# Plasmodium falciparum PF3D7_1004400 (RNA-binding protein, putative)

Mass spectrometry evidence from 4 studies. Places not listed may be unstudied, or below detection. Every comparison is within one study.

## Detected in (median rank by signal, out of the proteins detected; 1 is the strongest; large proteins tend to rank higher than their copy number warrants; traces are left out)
- gametocytes | #230 of 4300 (1 study)
- cultured cells | #340 of 3800 (2 studies, 210 to 470)
- asexual blood stage (Plasmodium falciparum with Homo sapiens) | #580 of 5900 (1 study)
- cultured cells (Plasmodium falciparum with Homo sapiens) | #900 of 2500 (1 study)

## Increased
- Plasmodium falciparum parasites in cultured human red blood cells, whole cell lysate; GID1 knockout vs wild type: 1.6x (n=5)
- Plasmodium falciparum parasites in cultured human red blood cells, whole cell lysate; GID2 knockout vs wild type: 2x (n=5)